## PC 40:5

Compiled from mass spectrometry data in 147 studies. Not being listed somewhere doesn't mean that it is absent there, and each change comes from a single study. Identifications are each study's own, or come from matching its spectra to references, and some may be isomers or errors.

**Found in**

blood plasma (Homo sapiens); 19 studies
liver (Mus musculus); 11 studies
blood serum (Homo sapiens); 10 studies
blood serum (Mus musculus); 5 studies
blood plasma (Mus musculus); 5 studies
blood plasma (Rattus norvegicus); 5 studies
brain (Mus musculus); 4 studies
skeletal muscle (Mus musculus); 4 studies
kidney (Mus musculus); 3 studies
retina (Mus musculus); 3 studies
sciatic nerve (Mus musculus); 3 studies
cerebral cortex (Mus musculus); 3 studies
blood serum (Rattus norvegicus); 3 studies
subcutaneous adipose tissue (Homo sapiens); 2 studies
liver (Homo sapiens); 2 studies
C2C12 cells (Mus musculus); 2 studies
peritoneal macrophages (Mus musculus); 2 studies
bone marrow-derived macrophages (Mus musculus); 2 studies
lung airways (Mus musculus); 2 studies
heart (Mus musculus); 2 studies
lung (Mus musculus); 2 studies
liver (Rattus norvegicus); 2 studies
cultured cells (Trypanosoma brucei brucei); 2 studies
eggs (Aedes albopictus); 1 study
leaf (Arabidopsis thaliana); 1 study
root (Arabidopsis thaliana); 1 study
blood plasma (Bos taurus); 1 study
uterine flush (Bos taurus); 1 study
follicular fluid (Bos taurus); 1 study
blood serum (Bos taurus); 1 study
duodenum (Canis lupus familiaris); 1 study
ileum (Canis lupus familiaris); 1 study
colon (Canis lupus familiaris); 1 study
blood plasma (Canis lupus familiaris); 1 study
skeletal muscle (Danio rerio); 1 study
larva (Danio rerio); 1 study
whole body (Haemonchus contortus); 1 study
MDA-MB-468 cells (Homo sapiens); 1 study
visceral adipose tissue (Homo sapiens); 1 study
SKOV3IP1 cells (Homo sapiens); 1 study
urine (Homo sapiens); 1 study
bronchoalveolar lavage fluid (Homo sapiens); 1 study
white adipose tissue (Homo sapiens); 1 study
Huh7 cells (Homo sapiens); 1 study
Huh-7 Lok cells (Homo sapiens); 1 study
vitreous humor (Homo sapiens); 1 study
pancreatic cyst fluid (Homo sapiens); 1 study
skeletal muscle (Homo sapiens); 1 study
muscle (Homo sapiens); 1 study
K562 cells (Homo sapiens); 1 study
iPSC-derived cardiomyocytes (Homo sapiens); 1 study
BT-549 cells (Homo sapiens); 1 study
CD4+ T cells (Homo sapiens); 1 study
breast milk (Homo sapiens); 1 study
melanoma xenograft tumor (Homo sapiens with Mus musculus); 1 study
esophagus (Homo sapiens); 1 study
prostate (Homo sapiens); 1 study
22Rv1 cells (Homo sapiens); 1 study
induced pluripotent stem cells (Homo sapiens); 1 study
pluripotent stem cells (Homo sapiens); 1 study
definitive endoderm (Homo sapiens); 1 study
anterior foregut endoderm (Homo sapiens); 1 study
lung progenitor cells (Homo sapiens); 1 study
hepatocytes (Homo sapiens); 1 study
umbilical cord blood plasma (Homo sapiens); 1 study
cord blood plasma (Homo sapiens); 1 study
HOG cells (Homo sapiens); 1 study
brain organoids (Homo sapiens); 1 study
HepG2 cells (Homo sapiens); 1 study
prostate cell lines (Homo sapiens); 1 study
adipose stem cells (Homo sapiens); 1 study
HEK293T cells (Homo sapiens); 1 study
neutrophils (Homo sapiens); 1 study
A375 cells (Homo sapiens); 1 study
hippocampus (Homo sapiens); 1 study
HCT116 spheroids (Homo sapiens); 1 study
HT-29 spheroids (Homo sapiens); 1 study
feces (Homo sapiens); 1 study
MIA PaCa-2 cells (Homo sapiens); 1 study
frontal cortex (Homo sapiens); 1 study
blood (Homo sapiens); 1 study
peritoneal fluid (Homo sapiens); 1 study
foreskin fibroblasts (Homo sapiens with human cytomegalovirus); 1 study
foreskin fibroblasts (Homo sapiens); 1 study
foreskin fibroblasts (Homo sapiens with Human betaherpesvirus 5); 1 study
umbilical vein endothelial cells (Homo sapiens); 1 study
ARPE-19 cells (Homo sapiens); 1 study
MRC-5 cells (Homo sapiens); 1 study
MRC-9 cells (Homo sapiens); 1 study
HEK293 cells (Homo sapiens); 1 study
adipocyte spheroids (Homo sapiens); 1 study
foreskin fibroblasts (Human betaherpesvirus 5); 1 study
umbilical vein endothelial cells (Human betaherpesvirus 5); 1 study
ARPE-19 cells (Human betaherpesvirus 5); 1 study
MRC-5 cells (Human betaherpesvirus 5); 1 study
MRC-9 cells (Human betaherpesvirus 5); 1 study
juvenile whole animal (Metacarcinus magister); 1 study
whole animal (Metacarcinus magister); 1 study
adrenal gland (Mus musculus); 1 study
brown adipose tissue (Mus musculus); 1 study
ear skin (Mus musculus); 1 study
small intestine (Mus musculus); 1 study
testis (Mus musculus); 1 study
white adipose tissue (Mus musculus); 1 study
cecal contents (Mus musculus); 1 study
proximal small intestine (Mus musculus); 1 study
distal small intestine (Mus musculus); 1 study
gastric antrum (Mus musculus); 1 study
gastric corpus (Mus musculus); 1 study
dorsal root ganglion (Mus musculus); 1 study
epididymal adipose tissue (Mus musculus); 1 study
basal ganglia (Mus musculus); 1 study
cerebellum (Mus musculus); 1 study
hippocampus (Mus musculus); 1 study
hypothalamus (Mus musculus); 1 study
medulla (Mus musculus); 1 study
midbrain (Mus musculus); 1 study
olfactory bulb (Mus musculus); 1 study
pons (Mus musculus); 1 study
thalamus (Mus musculus); 1 study
entorhinal cortex (Mus musculus); 1 study
primary visual cortex (Mus musculus); 1 study
cortical neurons (Mus musculus); 1 study
CH12 cells (Mus musculus); 1 study
blood serum (Mus musculus with Toxoplasma gondii); 1 study
lung (Mus musculus with Mycobacterium tuberculosis); 1 study
spinal cord (Mus musculus); 1 study
mPDAC1 cells (Mus musculus); 1 study
pancreatic tumor cancer cells (Mus musculus); 1 study
pancreatic cancer cells (Mus musculus); 1 study
feces (Mus musculus); 1 study
microglia (Mus musculus); 1 study
cortex (Mus musculus); 1 study
blood serum (Oncorhynchus mykiss); 1 study
supraspinatus muscle (Rattus norvegicus); 1 study
distal colon (Rattus norvegicus); 1 study
colon (Rattus norvegicus); 1 study
intestinal neoplasm (Rattus norvegicus); 1 study
hippocampus (Rattus norvegicus); 1 study
gastrocnemius muscle (Rattus norvegicus); 1 study
heart (Rattus norvegicus); 1 study
kidney (Rattus norvegicus); 1 study
lung (Rattus norvegicus); 1 study
white adipose tissue (Rattus norvegicus); 1 study
adult female worms (Schistosoma mansoni); 1 study

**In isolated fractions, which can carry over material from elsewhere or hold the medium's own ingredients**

corpus luteum, lipid droplets (Bos taurus); 1 study
culture medium (Homo sapiens); 1 study
endometrial mesenchymal stem cells, culture medium (Homo sapiens); 1 study
blood plasma, HDL (Homo sapiens); 1 study
frontal cortex, extracellular vesicles (Homo sapiens); 1 study
gastric antrum, isolated glands (Mus musculus); 1 study
gastric corpus, isolated glands (Mus musculus); 1 study
endothelial cells, extracellular vesicles (Mus musculus); 1 study
skeletal muscle, mitochondria (Mus musculus); 1 study
gastrocnemius muscle, mitochondria (Rattus norvegicus); 1 study

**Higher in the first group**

lauric acid-rich diet vs normal chow, both with vehicle — plasma of female mice with experimental autoimmune encephalomyelitis — 6.3x (n=9)
SCD inhibitor CAY10566 vs vehicle, both on low oleic acid diet — blood plasma of B16F10 melanoma-bearing C57BL/6 mice — 2x (n=6)
trans vs cis unsaturated high-fat diet — blood plasma of Ldlr-/- mice fed a high-fat diet enriched in trans unsaturated fatty acids vs blood plasma of Ldlr-/- mice fed a high-fat diet enriched in cis unsaturated fatty acids — 1.7x (n=10)
whole-body Gclc knockout vs wild type, both tamoxifen-treated — serum of adult mice — 2.1x (n=4)
whole-body Slc25a45 knockout vs control, both after 72 h at 6 C — blood serum of mice — 1.9x (n=7)
PTEN, TP53, CDKN2A and CDKN2B knockout vs wild type, both 1 month old — human iPSC-derived brain organoids — 1.5x (n=5)
esophageal adenocarcinoma vs healthy normal esophagus — esophageal biopsy tissue from patients — 2.7x (n=10)
trans-fatty-acid vs cis-fatty-acid high-fat diet — liver of Ldlr-/- mice — 1.6x (n=10)
GNB1 siRNA knockdown vs negative control siRNA — differentiated human subcutaneous adipocytes from cultured primary preadipocytes — 1.5x (n=3)
focal segmental glomerulosclerosis vs healthy — human urine — 2.5x (n=9)

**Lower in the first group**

cirrhosis vs normal liver histology — blood plasma from adult patients undergoing surgery — 1.6x (n=20)
tetracosactide (25 weeks) vs before treatment — blood plasma of fasted adult Beagle dogs in the tetracosactide study — 1.7x (n=6)
isoproterenol-induced myocardial ischemia vs control — plasma of male Sprague-Dawley rats — 3.6x (n=6)
long-chain triglyceride ketogenic diet vs control diet — plasma of mice bearing WM3000 human melanoma xenografts — 2.5x (n=12)
LCT-MCT ketogenic diet vs control diet — plasma of mice bearing WM3000 human melanoma xenografts — 2x (n=12)
Fads2 knockout vs wild type — brain of 8-10 week old male C57BL/6J mice — 1.6x (n=3)
DHA vs vehicle control — C2C12 myoblast cells cultured in high-glucose DMEM with 10% fetal calf serum, pools of 50 FACS-sorted cells — 2.5x (n=3)
infarct region 3 days after ischemia/reperfusion vs sham control — left ventricle heart tissue of mice — 2.1x (n=6)
border region 3 days after ischemia/reperfusion vs sham control — left ventricle heart tissue of mice — 1.9x (n=6)
CHCHD10 S55L mutant vs wild type, both on control diet — heart of 75-day-old mice — 2.2x (n=8)
fatty acid-enriched medium vs untreated — cultured primary human hepatocytes — 1.7x (n=4)
DHA vs vehicle control — human HepG2 cells cultured in high-glucose DMEM with 10% fetal calf serum, bulk lipid extracts — 1.5x (n=3)
IDH1 R132H vs empty vector, both with DMSO — human HOG oligodendroglioma cells expressing IDH1 R132H vs human HOG oligodendroglioma cells expressing empty vector — 1.6x (n=8)
370 µM homocysteine for 24 h vs 100 µM methionine at 0 h — human MDA-MB-468 breast cancer cells — 1.5x (n=4)
Fads2 knockout vs wild type — skeletal muscle of 8-10 week old male C57BL/6J mice — 1.6x (n=3)
Cre-positive (Myrf loss) vs Cre-negative, 12 weeks after tamoxifen — spinal cord of Plp1-iCKO-Myrf mice — 2.2x (n=5)
Cre-positive (Myrf loss) vs Cre-negative, 18 weeks after tamoxifen — spinal cord of Plp1-iCKO-Myrf mice — 1.9x (n=8)
Cre-positive (Myrf loss) vs Cre-negative, 24 weeks after tamoxifen — spinal cord of Plp1-iCKO-Myrf mice — 1.6x (n=3)
30 days after rotator cuff tear vs before tear — left supraspinatus muscle of rats — 1.5x (n=5)
10 days after rotator cuff tear vs before tear — left supraspinatus muscle of rats — 1.6x (n=5)
60 days after rotator cuff tear vs before tear — left supraspinatus muscle of rats — 2x (n=5)

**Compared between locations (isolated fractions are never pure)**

infarct vs remote region 3 days after ischemia/reperfusion — left ventricle heart tissue of mice — 1.6x lower (n=6)